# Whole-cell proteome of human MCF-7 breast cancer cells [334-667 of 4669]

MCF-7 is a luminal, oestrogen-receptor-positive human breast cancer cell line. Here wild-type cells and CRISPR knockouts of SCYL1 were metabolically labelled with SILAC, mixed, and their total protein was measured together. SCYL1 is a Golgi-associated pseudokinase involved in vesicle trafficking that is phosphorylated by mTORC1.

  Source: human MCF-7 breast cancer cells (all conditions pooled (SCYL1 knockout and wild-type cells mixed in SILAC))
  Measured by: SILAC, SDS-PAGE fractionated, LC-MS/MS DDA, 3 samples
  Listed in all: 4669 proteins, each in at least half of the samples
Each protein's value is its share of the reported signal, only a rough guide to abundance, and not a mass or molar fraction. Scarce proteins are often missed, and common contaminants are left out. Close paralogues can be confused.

334. IPO5: 600 ppm
335. UGGT1: 600 ppm
336. PSMA1: 600 ppm
337. NUMA1: 600 ppm
338. RPS15: 590 ppm
339. IMPDH2: 590 ppm
340. RPL30: 590 ppm
341. COX6C: 590 ppm
342. CPT1A: 580 ppm
343. UQCRC2: 580 ppm
344. RPL9: 570 ppm
345. NUTF2: 570 ppm
346. PRDX4: 570 ppm
347. MGST1: 570 ppm
348. SEC22B: 560 ppm
349. H2BC12L/H2BC13/H2BC14/…: 560 ppm
350. CLIC1: 560 ppm
351. BTF3: 560 ppm
352. CCDC47: 550 ppm
353. DDX3X/DDX3Y: 550 ppm
354. GOLGB1: 550 ppm
355. MAP4: 550 ppm
356. BAG6: 550 ppm
357. CHD4: 550 ppm
358. PSMA7: 540 ppm
359. RARS1: 540 ppm
360. PSMD6: 540 ppm
361. LARS1: 540 ppm
362. KPNA2: 540 ppm
363. YWHAB: 530 ppm
364. PSMD11: 530 ppm
365. NAA15: 530 ppm
366. RPLP1: 530 ppm
367. VDAC2: 530 ppm
368. PSMC2: 530 ppm
369. PDXDC1: 530 ppm
370. RBBP7: 530 ppm
371. CCAR2: 520 ppm
372. PSMA5: 520 ppm
373. TARS1: 520 ppm
374. DECR1: 520 ppm
375. GSPT1: 520 ppm
376. UQCRC1: 510 ppm
377. PSMB2: 510 ppm
378. IMMT: 510 ppm
379. RPL18A: 510 ppm
380. RAB1B: 510 ppm
381. ATP5PB: 510 ppm
382. RAB6A: 510 ppm
383. MYL6: 510 ppm
384. WDR1: 510 ppm
385. USP7: 510 ppm
386. HNRNPD: 510 ppm
387. ACACA: 500 ppm
388. CERS2: 500 ppm
389. SEPTIN9: 490 ppm
390. PSMB5: 490 ppm
391. MARS1: 480 ppm
392. MYBBP1A: 480 ppm
393. SFXN1: 480 ppm
394. MT-CO2: 480 ppm
395. REEP5: 480 ppm
396. RAP1B/RAP1BL: 480 ppm
397. RAB11B: 480 ppm
398. EEF1B2: 470 ppm
399. ANP32B: 470 ppm
400. PSMA6: 470 ppm
401. PSMD1: 470 ppm
402. DIAPH1: 470 ppm
403. GEMIN5: 470 ppm
404. FABP5: 470 ppm
405. TALDO1: 460 ppm
406. NHERF1: 460 ppm
407. RANBP2: 460 ppm
408. EIF2S3/EIF2S3B: 460 ppm
409. EFTUD2: 460 ppm
410. OGDH: 450 ppm
411. RPL34: 450 ppm
412. RPN2: 450 ppm
413. CYC1: 450 ppm
414. DDT/DDTL: 450 ppm
415. MATR3: 450 ppm
416. H4C1: 450 ppm
417. GMPS: 450 ppm
418. ATP5F1C: 450 ppm
419. BOLA2: 450 ppm
420. PCBP1: 450 ppm
421. USP5: 440 ppm
422. SDHA: 440 ppm
423. RHOA: 440 ppm
424. UQCRQ: 440 ppm
425. RAB2A: 440 ppm
426. ERP29: 440 ppm
427. PCBD1: 440 ppm
428. ATP5PD: 440 ppm
429. GARS1: 440 ppm
430. NONO: 440 ppm
431. STARD10: 430 ppm
432. TMED9: 430 ppm
433. TRIM25: 430 ppm
434. HNRNPH1: 430 ppm
435. DDX46: 430 ppm
436. DARS1: 430 ppm
437. TXNDC5: 430 ppm
438. CTTN: 430 ppm
439. TUBB3: 430 ppm
440. PPA1: 420 ppm
441. PSMC1: 420 ppm
442. GSN: 420 ppm
443. CDK1: 420 ppm
444. YWHAG: 420 ppm
445. ELOC: 420 ppm
446. UBE2I: 420 ppm
447. NDUFS1: 420 ppm
448. QARS1: 420 ppm
449. ACO2: 420 ppm
450. HNRNPA1/HNRNPA1L2: 420 ppm
451. DDOST: 420 ppm
452. NAT10: 420 ppm
453. DPP3: 410 ppm
454. RAB14: 410 ppm
455. EIF1AX/EIF1AY: 410 ppm
456. IDE: 410 ppm
457. LSM6: 410 ppm
458. CSTB: 410 ppm
459. PCNA: 410 ppm
460. LAP3: 410 ppm
461. TPD52: 410 ppm
462. MOGS: 410 ppm
463. HNRNPA2B1: 410 ppm
464. NAP1L1: 410 ppm
465. PSME2: 400 ppm
466. IDH3A: 400 ppm
467. GLO1: 400 ppm
468. PSMC5: 400 ppm
469. ANXA6: 400 ppm
470. TMED2: 400 ppm
471. CLUH: 400 ppm
472. DDX6: 390 ppm
473. MANF: 390 ppm
474. SOD1: 390 ppm
475. NSUN2: 390 ppm
476. DHX15: 390 ppm
477. GART: 390 ppm
478. RTN4: 390 ppm
479. LPCAT1: 390 ppm
480. THEM6: 380 ppm
481. TPM3: 380 ppm
482. UQCRB: 380 ppm
483. RANGAP1: 380 ppm
484. POR: 380 ppm
485. SLC25A5: 380 ppm
486. RPL39P5/RPL39: 380 ppm
487. JUP: 380 ppm
488. FKBP3: 380 ppm
489. YWHAQ: 380 ppm
490. CAPN1: 380 ppm
491. APMAP: 380 ppm
492. PSMD13: 370 ppm
493. PSMB6: 370 ppm
494. SSBP1: 370 ppm
495. ABAT: 370 ppm
496. CNOT1: 370 ppm
497. DNMT1: 370 ppm
498. GTF3C1: 370 ppm
499. NUP210: 370 ppm
500. HADHB: 370 ppm
501. HSP90AB2P: 360 ppm
502. PNP: 360 ppm
503. OLA1: 360 ppm
504. RRP12: 360 ppm
505. DNM2: 360 ppm
506. SURF4: 360 ppm
507. GPD2: 360 ppm
508. UNC45A: 360 ppm
509. SFN: 360 ppm
510. DAD1: 360 ppm
511. NQO1: 360 ppm
512. ACADVL: 360 ppm
513. EEA1: 360 ppm
514. COX5B: 360 ppm
515. GRPEL1: 360 ppm
516. PFKL: 360 ppm
517. SLC25A1: 360 ppm
518. DLD: 350 ppm
519. EIF3I: 350 ppm
520. LTA4H: 350 ppm
521. ELOB: 350 ppm
522. XPO5: 350 ppm
523. EIF5B: 350 ppm
524. CDC42: 350 ppm
525. SPTBN1: 350 ppm
526. HCFC1: 350 ppm
527. FH: 350 ppm
528. EIF4G2: 350 ppm
529. LMAN2: 340 ppm
530. PSMA3: 340 ppm
531. CAPZB: 340 ppm
532. ILF2: 340 ppm
533. S100P: 340 ppm
534. VAMP8: 340 ppm
535. FBP1: 340 ppm
536. AP1G1: 340 ppm
537. ATP2B1: 340 ppm
538. PCK2: 340 ppm
539. RPS23: 340 ppm
540. OTUB1: 340 ppm
541. PCMT1: 340 ppm
542. H1-5: 340 ppm
543. RPL28: 340 ppm
544. HADH: 340 ppm
545. VPS35: 330 ppm
546. PSMD3: 330 ppm
547. MTHFD1L: 330 ppm
548. USO1: 330 ppm
549. TIMM9: 330 ppm
550. EIF3L: 330 ppm
551. NUDT21: 330 ppm
552. MEX3D: 330 ppm
553. USP9X: 330 ppm
554. SNRPD2: 330 ppm
555. NDUFB4: 320 ppm
556. MACF1: 320 ppm
557. EZR: 320 ppm
558. USP10: 320 ppm
559. NRAS: 320 ppm
560. TECR: 320 ppm
561. PRPF6: 320 ppm
562. SERBP1: 320 ppm
563. SNRPE: 320 ppm
564. ARCN1: 320 ppm
565. PDCD6: 320 ppm
566. RSL1D1: 320 ppm
567. TRIM33: 320 ppm
568. GFPT1: 320 ppm
569. MRPL12: 320 ppm
570. SNRPD1: 320 ppm
571. SLC25A10: 320 ppm
572. GFM1: 320 ppm
573. SEC24C: 320 ppm
574. SET/SETSIP: 320 ppm
575. SF3B5: 320 ppm
576. TMPO: 320 ppm
577. DDX39B: 320 ppm
578. TOMM5: 320 ppm
579. LRBA: 320 ppm
580. CYFIP1: 310 ppm
581. AP2B1: 310 ppm
582. LARP1: 310 ppm
583. EIF3E: 310 ppm
584. ATP5ME: 310 ppm
585. PSMA2: 310 ppm
586. PPP1CA: 310 ppm
587. IGF2R: 300 ppm
588. AK2: 300 ppm
589. PRPF19: 300 ppm
590. RUVBL1: 300 ppm
591. ARL8B: 300 ppm
592. GBF1: 300 ppm
593. PSMD12: 300 ppm
594. PSMA4: 300 ppm
595. SEC16A: 300 ppm
596. NNT: 290 ppm
597. GLG1: 290 ppm
598. SLC7A5: 290 ppm
599. PSMB4: 290 ppm
600. HSPA6: 290 ppm
601. NDUFA2: 290 ppm
602. PSMD7: 290 ppm
603. FAM120A: 290 ppm
604. BZW1: 290 ppm
605. TOMM70: 290 ppm
606. PSMB3: 290 ppm
607. SLC25A11: 290 ppm
608. PDS5A: 290 ppm
609. CYB5A: 290 ppm
610. SNRPD3: 290 ppm
611. MYO6: 290 ppm
612. DDX1: 290 ppm
613. ARHGDIA: 290 ppm
614. SLC25A13: 290 ppm
615. CAPNS1: 280 ppm
616. UQCRFS1/UQCRFS1P1: 280 ppm
617. DCXR: 280 ppm
618. ATP5F1EP2/ATP5F1E: 280 ppm
619. MCCC2: 280 ppm
620. EIF2S1: 280 ppm
621. PRMT5: 280 ppm
622. INF2: 280 ppm
623. PSMC3: 280 ppm
624. ATP5MJ: 280 ppm
625. HNRNPF: 280 ppm
626. TNPO1: 280 ppm
627. MYCBP: 280 ppm
628. NACA: 280 ppm
629. TBCA: 270 ppm
630. ABCE1: 270 ppm
631. FLII: 270 ppm
632. BLVRB: 270 ppm
633. RAD23B: 270 ppm
634. HEATR6: 270 ppm
635. RAB5C: 270 ppm
636. DARS2: 270 ppm
637. GSTM3: 270 ppm
638. FTSJ3: 270 ppm
639. DCTN1: 270 ppm
640. PSMC6: 270 ppm
641. DNPEP: 270 ppm
642. SMC2: 260 ppm
643. NUP205: 260 ppm
644. ERH: 260 ppm
645. XPOT: 260 ppm
646. XRN2: 260 ppm
647. FUS: 260 ppm
648. MAPRE1: 260 ppm
649. GATD3: 260 ppm
650. GRB2: 260 ppm
651. EIF4H: 260 ppm
652. ACTR3: 260 ppm
653. PTPN1: 260 ppm
654. NARS1: 260 ppm
655. PYCR1: 260 ppm
656. SCP2: 260 ppm
657. ATP1B3: 260 ppm
658. INPP4B: 260 ppm
659. ELAPOR1: 260 ppm
660. ARPC3: 260 ppm
661. TCOF1: 260 ppm
662. NAA50: 260 ppm
663. DDX17: 260 ppm
664. EHD1: 260 ppm
665. COPZ1: 260 ppm
666. NCAPD2: 260 ppm
667. RPS10: 260 ppm